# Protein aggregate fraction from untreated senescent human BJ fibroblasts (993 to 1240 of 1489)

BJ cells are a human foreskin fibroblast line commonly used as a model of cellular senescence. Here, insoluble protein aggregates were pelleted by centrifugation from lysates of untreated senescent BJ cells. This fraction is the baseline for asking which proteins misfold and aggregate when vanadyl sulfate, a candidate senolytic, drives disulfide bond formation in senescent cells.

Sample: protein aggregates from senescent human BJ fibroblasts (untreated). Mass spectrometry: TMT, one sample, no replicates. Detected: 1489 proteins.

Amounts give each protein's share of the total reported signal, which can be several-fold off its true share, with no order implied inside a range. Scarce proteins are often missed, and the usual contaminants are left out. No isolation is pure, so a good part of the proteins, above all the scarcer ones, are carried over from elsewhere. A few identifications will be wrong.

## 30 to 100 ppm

| Symbol | Protein id | Protein |
| --- | --- | --- |
| ALDH18A1 | P54886 | Delta-1-pyrroline-5-carboxylate synthase |
| ARL8B | Q9NVJ2 | ADP-ribosylation factor-like protein 8B |
| BCL2L13 | Q9BXK5 | Bcl-2-like protein 13 |
| CTPS1 | P17812 | CTP synthase 1 |
| CUTA | O60888 | Protein CutA |
| DNAJC13 | O75165 | DnaJ homolog subfamily C member 13 |
| GSS | P48637 | Glutathione synthetase |
| GSTM2 | P28161 | Glutathione S-transferase Mu 2 |
| IARS1 | P41252 | Isoleucine--tRNA ligase, cytoplasmic |
| MGLL | Q99685 | Monoglyceride lipase |
| MTHFD1 | P11586 | C-1-tetrahydrofolate synthase, cytoplasmic |
| NUDT21 | O43809 | Cleavage and polyadenylation specificity factor subunit 5 |
| PDLIM1 | O00151 | PDZ and LIM domain protein 1 |
| PTCD3 | Q96EY7 | Small ribosomal subunit protein mS39 |
| SH3BGRL | O75368 | Adapter SH3BGRL |
| SNRPD1 | P62314 | Small nuclear ribonucleoprotein Sm D1 |
| SRI | P30626 | Sorcin |
| TP53I3 | Q53FA7 | Quinone oxidoreductase PIG3 |

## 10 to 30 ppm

| Symbol | Protein id | Name |
| --- | --- | --- |
| AAK1 | Q2M2I8 | AP2-associated protein kinase 1 |
| AARS1 | P49588 | Alanine--tRNA ligase, cytoplasmic |
| ACAT1 | P24752 | Acetyl-CoA acetyltransferase, mitochondrial |
| ACOT7 | O00154 | Cytosolic acyl coenzyme A thioester hydrolase |
| ACOX1 | Q15067 | Peroxisomal acyl-coenzyme A oxidase 1 |
| ACSL3 | O95573 | Fatty acid CoA ligase Acsl3 |
| ACSL4 | O60488 | Long-chain-fatty-acid--CoA ligase 4 |
| ADAR | P55265 | Double-stranded RNA-specific adenosine deaminase |
| ADRM1 | Q16186 | Proteasomal ubiquitin receptor ADRM1 |
| ADSS2 | P30520 | Adenylosuccinate synthetase isozyme 2 |
| AHSA1 | O95433 | Activator of 90 kDa heat shock protein ATPase homolog 1 |
| AIFM1 | O95831 | Apoptosis-inducing factor 1, mitochondrial |
| ANP32E | Q9BTT0 | Acidic leucine-rich nuclear phosphoprotein 32 family member E |
| AP3B1 | O00203 | AP-3 complex subunit beta-1 |
| AP3D1 | O14617 | AP-3 complex subunit delta-1 |
| API5 | Q9BZZ5 | Apoptosis inhibitor 5 |
| APOL2 | Q9BQE5 | Apolipoprotein L2 |
| APPL2 | Q8NEU8 | DCC-interacting protein 13-beta |
| ARPC5L | Q9BPX5 | Actin-related protein 2/3 complex subunit 5-like protein |
| ATAD3A | Q9NVI7 | ATPase family AAA domain-containing protein 3A |
| ATP5F1D | P30049 | ATP synthase F(1) complex subunit delta, mitochondrial |
| ATP5PO | P48047 | ATP synthase peripheral stalk subunit OSCP, mitochondrial |
| BAG3 | O95817 | BAG family molecular chaperone regulator 3 |
| BID | P55957 | BH3-interacting domain death agonist |
| BLVRB | P30043 | Flavin reductase (NADPH) |
| BPNT2 | Q9NX62 | Golgi-resident adenosine 3',5'-bisphosphate 3'-phosphatase |
| BZW2 | Q9Y6E2 | eIF5-mimic protein 1 |
| CALCOCO1 | Q9P1Z2 | Calcium-binding and coiled-coil domain-containing protein 1 |
| CCDC124 | Q96CT7 | Coiled-coil domain-containing protein 124 |
| CD248 | Q9HCU0 | Endosialin |
| CEMIP | Q8WUJ3 | Cell migration-inducing and hyaluronan-binding protein |
| CERS2 | Q96G23 | Ceramide synthase 2 |
| CHCHD3 | Q9NX63 | MICOS complex subunit MIC19 |
| CKAP5 | Q14008 | Cytoskeleton-associated protein 5 |
| CLPTM1 | O96005 | Putative lipid scramblase CLPTM1 |
| CNBP | P62633 | CCHC-type zinc finger nucleic acid binding protein |
| COL5A1 | P20908 | Collagen alpha-1(V) chain |
| COPB1 | P53618 | Coatomer subunit beta |
| COPZ1 | P61923 | Coatomer subunit zeta-1 |
| COX6B1 | P14854 | Cytochrome c oxidase subunit 6B1 |
| CPNE1 | Q99829 | Copine-1 |
| CRK | P46108 | Adapter molecule crk |
| CSDE1 | O75534 | Cold shock domain-containing protein E1 |
| CSE1L | P55060 | Exportin-2 |
| CSNK1A1 | P48729 | Casein kinase I isoform alpha |
| CUL4B | Q13620 | Cullin-4B |
| CYB5R1 | Q9UHQ9 | NADH-cytochrome b5 reductase 1 |
| DBI | P07108 | Acyl-CoA-binding protein |
| DHX29 | Q7Z478 | ATP-dependent RNA helicase DHX29 |
| DNM1L | O00429 | Dynamin-1-like protein |
| DNM2 | P50570 | Dynamin-2 |
| DPP3 | Q9NY33 | Dipeptidyl peptidase 3 |
| DYNC1I2 | Q13409 | Cytoplasmic dynein 1 intermediate chain 2 |
| ECE1 | P42892 | Endothelin-converting enzyme 1 |
| ECH1 | Q13011 | Delta(3,5)-Delta(2,4)-dienoyl-CoA isomerase, mitochondrial |
| ECI2 | O75521 | Enoyl-CoA delta isomerase 2 |
| EIF4B | P23588 | Eukaryotic translation initiation factor 4B |
| EIF4G2 | P78344 | Eukaryotic translation initiation factor 4 gamma 2 |
| EIF5B | O60841 | Eukaryotic translation initiation factor 5B |
| EIF6 | P56537 | Eukaryotic translation initiation factor 6 |
| F3 | P13726 | Tissue factor |
| FAF2 | Q96CS3 | FAS-associated factor 2 |
| FAM98A | Q8NCA5 | Protein FAM98A |
| FGF2 | P09038 | Fibroblast growth factor 2 |
| FKBP14 | Q9NWM8 | Peptidyl-prolyl cis-trans isomerase FKBP14 |
| FLII | Q13045 | Protein flightless-1 homolog |
| FLOT1 | O75955 | Flotillin-1 |
| FSTL1 | Q12841 | Follistatin-related protein 1 |
| G3BP2 | Q9UN86 | Ras GTPase-activating protein-binding protein 2 |
| GADD45GIP1 | Q8TAE8 | Large ribosomal subunit protein mL64 |
| GBP1 | P32455 | Guanylate-binding protein 1 |
| GCN1 | Q92616 | Stalled ribosome sensor GCN1 |
| GFUS | Q13630 | GDP-L-fucose synthase |
| GIPC1 | O14908 | PDZ domain-containing protein GIPC1 |
| GLB1 | P16278 | Beta-galactosidase |
| GLO1 | Q04760 | Lactoylglutathione lyase |
| GLRX3 | O76003 | Glutaredoxin-3 |
| GMFB | P60983 | Glia maturation factor beta |
| GNA11 | P29992 | Guanine nucleotide-binding protein subunit alpha-11 |
| GNAQ | P50148 | Guanine nucleotide-binding protein G(q) subunit alpha |
| GNS | P15586 | N-acetylglucosamine-6-sulfatase |
| GPX1 | P07203 | Glutathione peroxidase 1 |
| GYG2 | O15488 | Glycogenin-2 |
| HAGH | Q16775 | Hydroxyacylglutathione hydrolase, mitochondrial |
| HARS1 | P12081 | Histidine--tRNA ligase, cytoplasmic |
| HIP1R | O75146 | Huntingtin-interacting protein 1-related protein |
| HMGA2 | P52926 | High mobility group protein HMGI-C |
| HSD17B10 | Q99714 | 3-hydroxyacyl-CoA dehydrogenase type-2 |
| HSDL2 | Q6YN16 | Hydroxysteroid dehydrogenase-like protein 2 |
| ICAM1 | P05362 | Intercellular adhesion molecule 1 |
| IFITM3 | Q01628 | Interferon-induced transmembrane protein 3 |
| IGFBP5 | P24593 | Insulin-like growth factor-binding protein 5 |
| IGFBP7 | Q16270 | Insulin-like growth factor-binding protein 7 |
| IMMT | Q16891 | MICOS complex subunit MIC60 |
| IMPDH2 | P12268 | Inosine-5'-monophosphate dehydrogenase 2 |
| IPO7 | O95373 | Importin-7 |
| ITPA | Q9BY32 | Inosine triphosphate pyrophosphatase |
| KPNA3 | O00505 | Importin subunit alpha-4 |
| KPNA5 | O15131 | Importin subunit alpha-6 |
| LANCL1 | O43813 | Glutathione S-transferase LANCL1 |
| LARP1 | Q6PKG0 | La-related protein 1 |
| LGMN | Q99538 | Legumain |
| LOX | P28300 | Protein-lysine 6-oxidase |
| LRRC47 | Q8N1G4 | Leucine-rich repeat-containing protein 47 |
| LUC7L3 | O95232 | Luc7-like protein 3 |
| MAGED2 | Q9UNF1 | Melanoma-associated antigen D2 |
| MAP2K1 | Q02750 | Dual specificity mitogen-activated protein kinase kinase 1 |
| MAT2A | P31153 | S-adenosylmethionine synthase isoform type-2 |
| MBNL2 | Q5VZF2 | Muscleblind-like protein 2 |
| MGST3 | O14880 | Glutathione S-transferase 3, mitochondrial |
| MINPP1 | Q9UNW1 | Multiple inositol polyphosphate phosphatase 1 |
| MOGS | Q13724 | Mannosyl-oligosaccharide glucosidase |
| MPDU1 | O75352 | Mannose-P-dolichol utilization defect 1 protein |
| MRPL13 | Q9BYD1 | Large ribosomal subunit protein uL13m |
| MRPL15 | Q9P015 | Large ribosomal subunit protein uL15m |
| MRPL16 | Q9NX20 | Large ribosomal subunit protein uL16m |
| MRPL17 | Q9NRX2 | Large ribosomal subunit protein bL17m |
| MRPL20 | Q9BYC9 | Large ribosomal subunit protein bL20m |
| MRPL28 | Q13084 | Large ribosomal subunit protein bL28m |
| MRPL48 | Q96GC5 | Large ribosomal subunit protein mL48 |
| MRPL50 | Q8N5N7 | Large ribosomal subunit protein mL50 |
| MRPL55 | Q7Z7F7 | Large ribosomal subunit protein mL55 |
| MRPL57 | Q9BQC6 | Large ribosomal subunit protein mL63 |
| MRPL9 | Q9BYD2 | Large ribosomal subunit protein bL9m |
| MRPS10 | P82664 | Small ribosomal subunit protein uS10m |
| MRPS15 | P82914 | Small ribosomal subunit protein uS15m |
| MRPS25 | P82663 | Small ribosomal subunit protein mS25 |
| MRPS30 | Q9NP92 | Large ribosomal subunit protein mL65 |
| MRPS7 | Q9Y2R9 | Small ribosomal subunit protein uS7m |
| MRPS9 | P82933 | Small ribosomal subunit protein uS9m |
| MX1 | P20591 | Interferon-induced GTP-binding protein Mx1 |
| MYADM | Q96S97 | Myeloid-associated differentiation marker |
| MYO1D | O94832 | Unconventional myosin-Id |
| NAXE | Q8NCW5 | NAD(P)H-hydrate epimerase |
| NCEH1 | Q6PIU2 | Neutral cholesterol ester hydrolase 1 |
| NECAP2 | Q9NVZ3 | Adaptin ear-binding coat-associated protein 2 |
| NENF | Q9UMX5 | Neudesin |
| NIT2 | Q9NQR4 | Omega-amidase NIT2 |
| NONO | Q15233 | Non-POU domain-containing octamer-binding protein |
| NSDHL | Q15738 | Sterol-4-alpha-carboxylate 3-dehydrogenase, decarboxylating |
| NSF | P46459 | Vesicle-fusing ATPase |
| NUDC | Q9Y266 | Nuclear migration protein nudC |
| NUMB | P49757 | Protein numb homolog |
| NXN | Q6DKJ4 | Nucleoredoxin |
| OCIAD1 | Q9NX40 | OCIA domain-containing protein 1 |
| OSBP | P22059 | Oxysterol-binding protein 1 |
| P3H4 | Q92791 | Endoplasmic reticulum protein SC65 |
| PACSIN2 | Q9UNF0 | Protein kinase C and casein kinase substrate in neurons protein 2 |
| PAWR | Q96IZ0 | PRKC apoptosis WT1 regulator protein |
| PBXIP1 | Q96AQ6 | Pre-B-cell leukemia transcription factor-interacting protein 1 |
| PCNP | Q8WW12 | PEST proteolytic signal-containing nuclear protein |
| PDCD4 | Q53EL6 | Programmed cell death protein 4 |
| PDIA5 | Q14554 | Protein disulfide-isomerase A5 |
| PFDN5 | Q99471 | Prefoldin subunit 5 |
| PFN2 | P35080 | Profilin-2 |
| PITPNA | Q00169 | Phosphatidylinositol transfer protein alpha isoform |
| POFUT2 | Q9Y2G5 | GDP-fucose protein O-fucosyltransferase 2 |
| PON2 | Q15165 | Serum paraoxonase/arylesterase 2 |
| PPP1R7 | Q15435 | Protein phosphatase 1 regulatory subunit 7 |
| PPP2R2A | P63151 | Serine/threonine-protein phosphatase 2A 55 kDa regulatory subunit B alpha isoform |
| PRNP | P04156 | Major prion protein |
| PSMA2 | P25787 | Proteasome subunit alpha type-2 |
| PSMA5 | P28066 | Proteasome subunit alpha type-5 |
| PSMC6 | P62333 | 26S proteasome regulatory subunit 10B |
| PSMD13 | Q9UNM6 | 26S proteasome non-ATPase regulatory subunit 13 |
| PSMD7 | P51665 | 26S proteasome non-ATPase regulatory subunit 7 |
| PSMD8 | P48556 | 26S proteasome non-ATPase regulatory subunit 8 |
| PSME3 | P61289 | Proteasome activator complex subunit 3 |
| PSMF1 | Q92530 | Proteasome inhibitor PI31 subunit |
| PTPN11 | Q06124 | Tyrosine-protein phosphatase non-receptor type 11 |
| PTRH2 | Q9Y3E5 | Peptidyl-tRNA hydrolase 2, mitochondrial |
| PVR | P15151 | Poliovirus receptor |
| QARS1 | P47897 | Glutamine--tRNA ligase |
| RAB6D | Q53S08 | Ras-related protein Rab-6D |
| RANBP1 | P43487 | Ran-specific GTPase-activating protein |
| RAP1GDS1 | P52306 | Rap1 GTPase-GDP dissociation stimulator 1 |
| RFTN1 | Q14699 | Raftlin |
| RND3 | P61587 | Rho-related GTP-binding protein RhoE |
| RO60 | P10155 | RNA-binding protein RO60 |
| RUVBL2 | Q9Y230 | RuvB-like 2 |
| SAFB | Q15424 | Scaffold attachment factor B1 |
| SARS1 | P49591 | Serine--tRNA ligase, cytoplasmic |
| SCAMP2 | O15127 | Secretory carrier-associated membrane protein 2 |
| SCAMP3 | O14828 | Secretory carrier-associated membrane protein 3 |
| SCARB2 | Q14108 | Lysosome membrane protein 2 |
| SCFD1 | Q8WVM8 | Sec1 family domain-containing protein 1 |
| SDC2 | P34741 | Syndecan-2 |
| SDC4 | P31431 | Syndecan-4 |
| SDHA | P31040 | Succinate dehydrogenase [ubiquinone] flavoprotein subunit, mitochondrial |
| SEC24C | P53992 | Protein transport protein Sec24C |
| SF3A1 | Q15459 | Splicing factor 3A subunit 1 |
| SFXN1 | Q9H9B4 | Sideroflexin-1 |
| SHMT2 | P34897 | Serine hydroxymethyltransferase, mitochondrial |
| SLC1A5 | Q15758 | Neutral amino acid transporter B(0) |
| SMAP | O00193 | Small acidic protein |
| SMN1 | Q16637 | Survival motor neuron protein |
| SNRNP70 | P08621 | U1 small nuclear ribonucleoprotein 70 kDa |
| SNRPC | P09234 | U1 small nuclear ribonucleoprotein C |
| SNRPGP15 | A8MWD9 | Putative small nuclear ribonucleoprotein G-like protein 15 |
| SNU13 | P55769 | NHP2-like protein 1 |
| SRM | P19623 | Spermidine synthase |
| SRP54 | P61011 | Signal recognition particle subunit SRP54 |
| SRP68 | Q9UHB9 | Signal recognition particle subunit SRP68 |
| SRPK1 | Q96SB4 | SRSF protein kinase 1 |
| SRPRA | P08240 | Signal recognition particle receptor subunit alpha |
| SRRM2 | Q9UQ35 | Serine/arginine repetitive matrix protein 2 |
| SRSF1 | Q07955 | Serine/arginine-rich splicing factor 1 |
| STAM | Q92783 | Signal transducing adapter molecule 1 |
| STIM1 | Q13586 | Stromal interaction molecule 1 |
| STX7 | O15400 | Syntaxin-7 |
| SUCLG1 | P53597 | Succinate--CoA ligase [ADP/GDP-forming] subunit alpha, mitochondrial |
| SYNGR2 | O43760 | Synaptogyrin-2 |
| TAF15 | Q92804 | TATA-binding protein-associated factor 2N |
| TIMP1 | P01033 | Metalloproteinase inhibitor 1 |
| TM9SF4 | Q92544 | Transmembrane 9 superfamily member 4 |
| TMX4 | Q9H1E5 | Thioredoxin-related transmembrane protein 4 |
| TNPO1 | Q92973 | Transportin-1 |
| TOR1AIP1 | Q5JTV8 | Torsin-1A-interacting protein 1 |
| TRIM25 | Q14258 | E3 ubiquitin/ISG15 ligase TRIM25 |
| TXNL1 | O43396 | Thioredoxin-like protein 1 |
| UBA6 | A0AVT1 | Ubiquitin-like modifier-activating enzyme 6 |
| UBE2D3 | P61077 | Ubiquitin-conjugating enzyme E2 D3 |
| UCHL3 | P15374 | Ubiquitin carboxyl-terminal hydrolase isozyme L3 |
| UFD1 | Q92890 | Ubiquitin recognition factor in ER-associated degradation protein 1 |
| UGP2 | Q16851 | UTP--glucose-1-phosphate uridylyltransferase |
| USP14 | P54578 | Ubiquitin carboxyl-terminal hydrolase 14 |
| UTRN | P46939 | Utrophin |
| VPS4A | Q9UN37 | Vacuolar protein sorting-associated protein 4A |
| XPO1 | O14980 | Exportin-1 |
| YARS1 | P54577 | Tyrosine--tRNA ligase, cytoplasmic |